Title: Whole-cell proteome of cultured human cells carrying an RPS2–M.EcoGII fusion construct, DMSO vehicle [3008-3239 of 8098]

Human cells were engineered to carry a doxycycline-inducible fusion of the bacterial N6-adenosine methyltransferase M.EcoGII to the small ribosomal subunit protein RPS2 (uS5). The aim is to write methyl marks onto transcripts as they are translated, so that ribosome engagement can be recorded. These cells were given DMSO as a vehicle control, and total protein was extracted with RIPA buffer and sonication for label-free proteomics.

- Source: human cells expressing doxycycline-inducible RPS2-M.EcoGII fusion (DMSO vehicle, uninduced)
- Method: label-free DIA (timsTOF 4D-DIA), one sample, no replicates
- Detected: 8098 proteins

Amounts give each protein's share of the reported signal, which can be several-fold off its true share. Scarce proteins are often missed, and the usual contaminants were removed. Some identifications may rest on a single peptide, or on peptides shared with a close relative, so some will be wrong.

3008. FADS1 – Acyl-CoA (8-3)-desaturase: 48 ppm
3009. MTOR – Serine/threonine-protein kinase mTOR: 48 ppm
3010. PANK4 – 4'-phosphopantetheine phosphatase: 48 ppm
3011. TMEM192 – Transmembrane protein 192: 48 ppm
3012. URB2 – Unhealthy ribosome biogenesis protein 2 homolog: 48 ppm
3013. SCAF4 – SR-related and CTD-associated factor 4: 48 ppm
3014. CHAMP1 – Chromosome alignment-maintaining phosphoprotein 1: 48 ppm
3015. SUGP1 – SURP and G-patch domain-containing protein 1: 48 ppm
3016. CAND2 – Cullin-associated NEDD8-dissociated protein 2: 48 ppm
3017. BRCC3 – Lys-63-specific deubiquitinase BRCC36: 48 ppm
3018. NLE1 – Notchless protein homolog 1: 48 ppm
3019. TXNRD2 – Thioredoxin reductase 2, mitochondrial: 48 ppm
3020. CSNK1G2/CSNK1G3/CSNK1G1 – Casein kinase I isoform gamma-2: 48 ppm
3021. RIPK2 – Receptor-interacting serine/threonine-protein kinase 2: 48 ppm
3022. GLG1 – Golgi apparatus protein 1: 48 ppm
3023. SERINC1 – Serine incorporator 1: 48 ppm
3024. HIGD1C/HIGD1A – HIG1 domain family member 1C: 48 ppm
3025. UBR2 – E3 ubiquitin-protein ligase UBR2: 48 ppm
3026. NME4 – Nucleoside diphosphate kinase, mitochondrial: 48 ppm
3027. WDR4 – tRNA (guanine-N(7)-)-methyltransferase non-catalytic subunit WDR4: 48 ppm
3028. PTDSS1 – Phosphatidylserine synthase 1: 48 ppm
3029. ALDH16A1 – Aldehyde dehydrogenase family 16 member A1: 48 ppm
3030. STX4 – Syntaxin-4: 48 ppm
3031. CRYGD – Gamma-crystallin D: 48 ppm
3032. RALGAPB – Ral GTPase-activating protein subunit beta: 48 ppm
3033. TM9SF2 – Transmembrane 9 superfamily member 2: 48 ppm
3034. TP53I3 – Quinone oxidoreductase PIG3: 48 ppm
3035. INTS11 – Integrator complex subunit 11: 47 ppm
3036. TBPL2/TBP – TATA box-binding protein-like 2: 47 ppm
3037. RBM12B – RNA-binding protein 12B: 47 ppm
3038. DTNB/DTNA – Dystrobrevin beta: 47 ppm
3039. TASOR2 – Protein TASOR 2: 47 ppm
3040. NOTCH2 – Neurogenic locus notch homolog protein 2: 47 ppm
3041. TTF2 – Transcription termination factor 2: 47 ppm
3042. LPCAT2 – Lysophosphatidylcholine acyltransferase 2: 47 ppm
3043. PFKFB2 – 6-phosphofructo-2-kinase/fructose-2,6-bisphosphatase 2: 47 ppm
3044. PDIA5 – Protein disulfide-isomerase A5: 47 ppm
3045. NELFB – Negative elongation factor B: 47 ppm
3046. TMEM258 – Dolichyl-diphosphooligosaccharide--protein glycosyltransferase subunit TMEM258: 47 ppm
3047. MMTAG2 – Multiple myeloma tumor-associated protein 2: 47 ppm
3048. ZNF593 – Zinc finger protein 593: 47 ppm
3049. DCUN1D1 – DCN1-like protein 1: 47 ppm
3050. NCDN – Neurochondrin: 47 ppm
3051. VIRMA – Protein virilizer homolog: 47 ppm
3052. MIA3 – Transport and Golgi organization protein 1 homolog: 47 ppm
3053. SRRM1 – Serine/arginine repetitive matrix protein 1: 47 ppm
3054. GFER – FAD-linked sulfhydryl oxidase ALR: 47 ppm
3055. PRP4K – Serine/threonine-protein kinase PRP4 homolog: 47 ppm
3056. OSBPL11 – Oxysterol-binding protein-related protein 11: 47 ppm
3057. ITSN2 – Intersectin-2: 47 ppm
3058. RGPD3/RGPD4 – RanBP2-like and GRIP domain-containing protein 3: 47 ppm
3059. PRKAR2B – cAMP-dependent protein kinase type II-beta regulatory subunit: 47 ppm
3060. RHOG – Rho-related GTP-binding protein RhoG: 47 ppm
3061. HSP90AB4P – Putative heat shock protein HSP 90-beta 4: 47 ppm
3062. GPX4 – Phospholipid hydroperoxide glutathione peroxidase GPX4: 47 ppm
3063. TMOD3 – Tropomodulin-3: 47 ppm
3064. CTDSPL2 – CTD small phosphatase-like protein 2: 47 ppm
3065. ARMC10 – Armadillo repeat-containing protein 10: 47 ppm
3066. CDCA7L – Cell division cycle-associated 7-like protein: 47 ppm
3067. UBXN4 – UBX domain-containing protein 4: 47 ppm
3068. ADNP – Activity-dependent neuroprotector homeobox protein: 47 ppm
3069. L3MBTL3 – Lethal(3)malignant brain tumor-like protein 3: 47 ppm
3070. USP19 – Ubiquitin carboxyl-terminal hydrolase 19: 47 ppm
3071. SUOX – Sulfite oxidase, mitochondrial: 47 ppm
3072. HTATIP2 – Protein HTATIP2: 47 ppm
3073. COX5B – Cytochrome c oxidase subunit 5B, mitochondrial: 47 ppm
3074. MYO1C – Unconventional myosin-Ic: 47 ppm
3075. ISG20L2 – Interferon-stimulated 20 kDa exonuclease-like 2: 47 ppm
3076. COMMD4 – COMM domain-containing protein 4: 47 ppm
3077. TMED2 – Transmembrane emp24 domain-containing protein 2: 47 ppm
3078. COQ8A – Atypical kinase COQ8A, mitochondrial: 46 ppm
3079. ANLN – Anillin: 46 ppm
3080. ESS2 – Splicing factor ESS-2 homolog: 46 ppm
3081. PPP1R10 – Serine/threonine-protein phosphatase 1 regulatory subunit 10: 46 ppm
3082. MSH3 – DNA mismatch repair protein Msh3: 46 ppm
3083. TJP1 – Tight junction protein 1: 46 ppm
3084. WASHC2C/WASHC2A – WASH complex subunit 2C: 46 ppm
3085. BBX – HMG box transcription factor BBX: 46 ppm
3086. RSRC2 – Arginine/serine-rich coiled-coil protein 2: 46 ppm
3087. ALG11 – GDP-Man:Man(3)GlcNAc(2)-PP-Dol alpha-1,2-mannosyltransferase: 46 ppm
3088. MFN2 – Mitofusin-2: 46 ppm
3089. NCAM1 – Neural cell adhesion molecule 1: 46 ppm
3090. GOLPH3 – Golgi phosphoprotein 3: 46 ppm
3091. CAMK2D – Calcium/calmodulin-dependent protein kinase type II subunit delta: 46 ppm
3092. STK4 – Serine/threonine-protein kinase 4: 46 ppm
3093. TRIM25 – E3 ubiquitin/ISG15 ligase TRIM25: 46 ppm
3094. SPAG5 – Sperm-associated antigen 5: 46 ppm
3095. ACAD8 – Isobutyryl-CoA dehydrogenase, mitochondrial: 46 ppm
3096. CCDC59 – Thyroid transcription factor 1-associated protein 26: 46 ppm
3097. STRN4 – Striatin-4: 46 ppm
3098. SKP1 – S-phase kinase-associated protein 1: 46 ppm
3099. RBM42 – RNA-binding protein 42: 46 ppm
3100. NOL9 – Polynucleotide 5'-hydroxyl-kinase NOL9: 46 ppm
3101. REEP4 – Receptor expression-enhancing protein 4: 46 ppm
3102. LRRFIP1 – Leucine-rich repeat flightless-interacting protein 1: 46 ppm
3103. PODXL – Podocalyxin: 46 ppm
3104. TRNT1 – CCA tRNA nucleotidyltransferase 1, mitochondrial: 46 ppm
3105. SAMD1 – Sterile alpha motif domain-containing protein 1: 46 ppm
3106. NRM – Nurim: 46 ppm
3107. HLCS – Biotin--protein ligase: 46 ppm
3108. EXOSC7 – Exosome complex component RRP42: 46 ppm
3109. MMUT – Methylmalonyl-CoA mutase, mitochondrial: 46 ppm
3110. PDF – Peptide deformylase, mitochondrial: 46 ppm
3111. STX6 – Syntaxin-6: 46 ppm
3112. USP1 – Ubiquitin carboxyl-terminal hydrolase 1: 46 ppm
3113. ZC3H13 – Zinc finger CCCH domain-containing protein 13: 46 ppm
3114. COG8 – Conserved oligomeric Golgi complex subunit 8: 46 ppm
3115. FHOD1 – FH1/FH2 domain-containing protein 1: 46 ppm
3116. HNRNPLL – Heterogeneous nuclear ribonucleoprotein L-like: 46 ppm
3117. CHAF1A – Chromatin assembly factor 1 subunit A: 46 ppm
3118. ERCC6L – DNA excision repair protein ERCC-6-like: 46 ppm
3119. TANGO6 – Transport and Golgi organization protein 6 homolog: 46 ppm
3120. RABGAP1L – Rab GTPase-activating protein 1-like: 46 ppm
3121. SRFBP1 – Serum response factor-binding protein 1: 46 ppm
3122. MECP2 – Methyl-CpG-binding protein 2: 46 ppm
3123. MRPS18B – Small ribosomal subunit protein mS40: 46 ppm
3124. TOPBP1 – DNA topoisomerase 2-binding protein 1: 46 ppm
3125. ELOA – Elongin-A: 46 ppm
3126. TRAPPC6B – Trafficking protein particle complex subunit 6B: 46 ppm
3127. URB1 – Nucleolar pre-ribosomal-associated protein 1: 45 ppm
3128. RAB5B – Ras-related protein Rab-5B: 45 ppm
3129. DIDO1 – Death-inducer obliterator 1: 45 ppm
3130. TRAFD1 – TRAF-type zinc finger domain-containing protein 1: 45 ppm
3131. NSMCE4A – Non-structural maintenance of chromosomes element 4 homolog A: 45 ppm
3132. DDHD2 – Triacylglycerol hydrolase DDHD2: 45 ppm
3133. EPS8 – Epidermal growth factor receptor kinase substrate 8: 45 ppm
3134. DBR1 – Lariat debranching enzyme: 45 ppm
3135. GPALPP1 – GPALPP motifs-containing protein 1: 45 ppm
3136. CNNM3 – Metal transporter CNNM3: 45 ppm
3137. SKP2 – S-phase kinase-associated protein 2: 45 ppm
3138. DCTN6 – Dynactin subunit 6: 45 ppm
3139. SPCS3 – Signal peptidase complex subunit 3: 45 ppm
3140. TTYH3 – Protein tweety homolog 3: 45 ppm
3141. SELENOH – Selenoprotein H: 45 ppm
3142. PCBD1 – Pterin-4-alpha-carbinolamine dehydratase: 45 ppm
3143. MT-ATP6 – ATP synthase F(0) complex subunit a: 45 ppm
3144. PEX3 – Peroxisomal biogenesis factor 3: 45 ppm
3145. STX5 – Syntaxin-5: 45 ppm
3146. SMARCD1 – SWI/SNF-related matrix-associated actin-dependent regulator of chromatin subfamily D member 1: 45 ppm
3147. SLC15A4 – Solute carrier family 15 member 4: 45 ppm
3148. POP7 – Ribonuclease P protein subunit p20: 45 ppm
3149. AKAP8 – A-kinase anchor protein 8: 45 ppm
3150. ZNF24 – Zinc finger protein 24: 45 ppm
3151. MTMR1 – Phosphatidylinositol-3-phosphate phosphatase MTMR1: 45 ppm
3152. RHOT1 – Mitochondrial Rho GTPase 1: 45 ppm
3153. UCKL1 – Uridine-cytidine kinase-like 1: 45 ppm
3154. UTP11 – Probable U3 small nucleolar RNA-associated protein 11: 45 ppm
3155. ACAD11 – Acyl-CoA dehydrogenase family member 11: 45 ppm
3156. FOSL2 – Fos-related antigen 2: 45 ppm
3157. CCNT2/CCNT1 – Cyclin-T2: 45 ppm
3158. MPRIP – Myosin phosphatase Rho-interacting protein: 45 ppm
3159. GGA1 – ADP-ribosylation factor-binding protein GGA1: 45 ppm
3160. RPTOR – Regulatory-associated protein of mTOR: 45 ppm
3161. SGPP1 – Sphingosine-1-phosphate phosphatase 1: 45 ppm
3162. GPRASP2 – G-protein coupled receptor-associated sorting protein 2: 45 ppm
3163. TBC1D10B – TBC1 domain family member 10B: 45 ppm
3164. CMC1 – COX assembly mitochondrial protein homolog: 45 ppm
3165. FILIP1L – Filamin A-interacting protein 1-like: 45 ppm
3166. PLXNB2 – Plexin-B2: 45 ppm
3167. QTRT2 – Queuine tRNA-ribosyltransferase accessory subunit 2: 45 ppm
3168. TERF2IP – Telomeric repeat-binding factor 2-interacting protein 1: 45 ppm
3169. TP53I11 – Tumor protein p53-inducible protein 11: 45 ppm
3170. BAG2 – BAG family molecular chaperone regulator 2: 45 ppm
3171. GOSR1 – Golgi SNAP receptor complex member 1: 45 ppm
3172. TRIM24 – Transcription intermediary factor 1-alpha: 45 ppm
3173. SLC30A1 – Proton-coupled zinc antiporter SLC30A1: 45 ppm
3174. ARRB2 – Beta-arrestin-2: 45 ppm
3175. ECSIT – Evolutionarily conserved signaling intermediate in Toll pathway, mitochondrial: 45 ppm
3176. MAP3K20 – Mitogen-activated protein kinase kinase kinase 20: 45 ppm
3177. DPY19L1/DPY19L2 – Protein C-mannosyl-transferase DPY19L1: 45 ppm
3178. DDX51 – ATP-dependent RNA helicase DDX51: 45 ppm
3179. ZNF622 – Cytoplasmic 60S subunit biogenesis factor ZNF622: 45 ppm
3180. NEDD8 – Ubiquitin-like protein NEDD8: 44 ppm
3181. CARS2 – Probable cysteine--tRNA ligase, mitochondrial: 44 ppm
3182. ETFDH – Electron transfer flavoprotein-ubiquinone oxidoreductase, mitochondrial: 44 ppm
3183. LRRC8A – Volume-regulated anion channel subunit LRRC8A: 44 ppm
3184. MAPKAPK5 – MAP kinase-activated protein kinase 5: 44 ppm
3185. OSBPL2 – Oxysterol-binding protein-related protein 2: 44 ppm
3186. CHTF18 – Chromosome transmission fidelity protein 18 homolog: 44 ppm
3187. TWF2 – Twinfilin-2: 44 ppm
3188. KIF22 – Kinesin-like protein KIF22: 44 ppm
3189. WIPF2 – WAS/WASL-interacting protein family member 2: 44 ppm
3190. NUDT16 – U8 snoRNA-decapping enzyme: 44 ppm
3191. RTKN – Rhotekin: 44 ppm
3192. ZFHX4 – Zinc finger homeobox protein 4: 44 ppm
3193. RNF220 – E3 ubiquitin-protein ligase RNF220: 44 ppm
3194. AP3S2 – AP-3 complex subunit sigma-2: 44 ppm
3195. MAPRE2 – Microtubule-associated protein RP/EB family member 2: 44 ppm
3196. ZCCHC3 – Zinc finger CCHC domain-containing protein 3: 44 ppm
3197. ANAPC2 – Anaphase-promoting complex subunit 2: 44 ppm
3198. CCNB1 – G2/mitotic-specific cyclin-B1: 44 ppm
3199. GSN – Gelsolin: 44 ppm
3200. DDX55 – ATP-dependent RNA helicase DDX55: 44 ppm
3201. MED27 – Mediator of RNA polymerase II transcription subunit 27: 44 ppm
3202. MTERF3 – Transcription termination factor 3, mitochondrial: 44 ppm
3203. XYLB – Xylulose kinase: 44 ppm
3204. PIK3C2A – Phosphatidylinositol 4-phosphate 3-kinase C2 domain-containing subunit alpha: 44 ppm
3205. KLC4 – Kinesin light chain 4: 44 ppm
3206. FHL2 – Four and a half LIM domains protein 2: 44 ppm
3207. CT45A10/CT45A9/CT45A8/… – Cancer/testis antigen family 45 member A10: 44 ppm
3208. PEX14 – Peroxisomal membrane protein PEX14: 44 ppm
3209. GNPAT – Dihydroxyacetone phosphate acyltransferase: 44 ppm
3210. POLR3D – DNA-directed RNA polymerase III subunit RPC4: 44 ppm
3211. CYP2J2 – Cytochrome P450 2J2: 44 ppm
3212. NIPSNAP2 – Protein NipSnap homolog 2: 44 ppm
3213. ANKS1A – Ankyrin repeat and SAM domain-containing protein 1A: 44 ppm
3214. ABRAXAS2 – BRISC complex subunit Abraxas 2: 44 ppm
3215. FAM20B – Glycosaminoglycan xylosylkinase: 44 ppm
3216. ORC2 – Origin recognition complex subunit 2: 44 ppm
3217. HIP1 – Huntingtin-interacting protein 1: 44 ppm
3218. MT-ND4 – NADH-ubiquinone oxidoreductase chain 4: 44 ppm
3219. CDC45 – Cell division control protein 45 homolog: 44 ppm
3220. POU2F1/POU2F3 – POU domain, class 2, transcription factor 1: 44 ppm
3221. OXSM – 3-oxoacyl-[acyl-carrier-protein] synthase, mitochondrial: 44 ppm
3222. CHMP4A – Charged multivesicular body protein 4a: 44 ppm
3223. LRCH3 – DISP complex protein LRCH3: 44 ppm
3224. RBM7 – RNA-binding protein 7: 44 ppm
3225. HEXA – Beta-hexosaminidase subunit alpha: 44 ppm
3226. MTFP1 – Mitochondrial fission process protein 1: 44 ppm
3227. RBFOX2/RBFOX1/RBFOX3 – RNA binding protein fox-1 homolog 2: 44 ppm
3228. OSBPL8 – Oxysterol-binding protein-related protein 8: 44 ppm
3229. CDK7 – Cyclin-dependent kinase 7: 44 ppm
3230. SMAD2/SMAD3 – Mothers against decapentaplegic homolog 2: 44 ppm
3231. POLR2H – DNA-directed RNA polymerases I, II, and III subunit RPABC3: 44 ppm
3232. NR2F1/NR2F2 – COUP transcription factor 1: 44 ppm
3233. CASP8AP2 – CASP8-associated protein 2: 44 ppm
3234. MEAF6 – Chromatin modification-related protein MEAF6: 44 ppm
3235. TKFC – Triokinase/FMN cyclase: 43 ppm
3236. MKLN1 – Muskelin: 43 ppm
3237. CNOT4 – CCR4-NOT transcription complex subunit 4: 43 ppm
3238. KNTC1 – Kinetochore-associated protein 1: 43 ppm
3239. KDM1A – Lysine-specific histone demethylase 1A: 43 ppm